== 5579651 (Uncharacterized protein) in Aedes aegypti ==

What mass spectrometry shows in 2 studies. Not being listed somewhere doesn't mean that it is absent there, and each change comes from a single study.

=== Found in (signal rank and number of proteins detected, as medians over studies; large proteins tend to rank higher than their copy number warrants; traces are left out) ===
larva [rank 250 of 860 (1 study)]
testis (Aedes aegypti with Wolbachia pipientis) [rank 630 of 2400 (1 study)]

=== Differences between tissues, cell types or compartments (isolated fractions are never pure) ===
early embryo vs testis, in Aedes aegypti: quantified only in testis (n=3)